== Homo sapiens THRA – Thyroid hormone receptor alpha ==

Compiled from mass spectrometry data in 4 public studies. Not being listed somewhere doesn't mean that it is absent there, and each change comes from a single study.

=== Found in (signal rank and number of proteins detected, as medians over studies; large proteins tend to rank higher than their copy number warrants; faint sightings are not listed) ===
- cortical organoids  no. 4200 of 6100 (1 study)

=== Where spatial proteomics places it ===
- nucleosol  HCC827 cells, MCF7 cells
- nucleus  NCI-H2009 cells

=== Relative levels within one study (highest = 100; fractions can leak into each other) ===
- ALL-PO cells 100, RPMI-8402 cells 88, 697 cells 63, MOLT-3 cells 62, down to COG-LL-356h cells 11

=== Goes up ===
- cortical organoids (IDMA medium) vs undifferentiated iPSCs, in 10-week cortical organoids differentiated from human induced pluripotent stem cells vs human induced pluripotent stem cells (UCLiOO017-A-1 line): quantified only in IDMA organoid (n=3)